# Atg101 Autophagy-related protein 101, Rattus norvegicus

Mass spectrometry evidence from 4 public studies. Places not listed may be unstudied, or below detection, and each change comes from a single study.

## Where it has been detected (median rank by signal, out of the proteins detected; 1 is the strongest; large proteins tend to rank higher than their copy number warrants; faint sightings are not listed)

spleen  no. 1100 of 2600 (1 study)
spinal cord  no. 2000 of 3900 (2 studies, 920 to 3100)
INS-1E cells  no. 6500 of 10000 (1 study)

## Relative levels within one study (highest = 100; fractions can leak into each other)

heart 100, spleen 17

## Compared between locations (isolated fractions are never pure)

skeletal muscle vs heart — Rattus norvegicus — 2.2× lower (n=8, technical repeats)